**MGA2, Protein MGA2, Saccharomyces cerevisiae**

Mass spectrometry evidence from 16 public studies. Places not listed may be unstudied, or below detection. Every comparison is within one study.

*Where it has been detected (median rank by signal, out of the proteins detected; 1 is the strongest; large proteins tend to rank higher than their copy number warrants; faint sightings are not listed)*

- meiotic cells  rank 1400 of 2600 (1 study)
- cultured cells  rank 2500 of 3900 (10 studies, middle half 2300 to 2600)

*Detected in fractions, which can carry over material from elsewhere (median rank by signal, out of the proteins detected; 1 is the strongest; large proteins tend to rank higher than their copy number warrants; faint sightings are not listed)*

- cultured cells, ER membranes, Elo3 immunoisolation  rank 200 of 2100 (1 study)
- cultured cells, ER membranes, Rtn1 immunoisolation  rank 340 of 1600 (1 study)

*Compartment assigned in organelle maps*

- endoplasmic reticulum  yeast cells

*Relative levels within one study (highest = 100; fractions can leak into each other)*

- fractions of cultured cells: ER membranes, Rtn1 immunoisolation 100, carbonate-washed membranes 23, crude membranes 10, whole 5

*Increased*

- Saccharomyces cerevisiae cells | Hsf1 depletion with Msn2/Msn4 deletion vs wild type, at 37 °C for 60 min | 1.9-fold (n=3)

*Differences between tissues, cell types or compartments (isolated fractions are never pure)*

- Saccharomyces cerevisiae cells expressing Elo3 bait grown in SCD complete medium | Elo3-isolated ER membranes vs whole cell lysate | 12-fold higher (n=3)
- Saccharomyces cerevisiae cells expressing Rtn1 bait grown in SCD complete medium | Rtn1-isolated ER membranes vs whole cell lysate | 11-fold higher (n=3)

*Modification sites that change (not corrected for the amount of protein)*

- S467 phosphorylation (P40578): Saccharomyces cerevisiae wild-type cells grown in synthetic dextrose complete medium | nitrogen starvation vs exponential growth, wild type | 4.3-fold lower (n=6)
- S467 phosphorylation (P40578): Saccharomyces cerevisiae BY4741 cells | starvation vs exponential growth | 2.5-fold higher (n=2)
- S800 phosphorylation (P40578): Saccharomyces cerevisiae cells grown in SD medium | 8 days of starvation vs exponential growth, both untreated | 6.5-fold lower (n=3)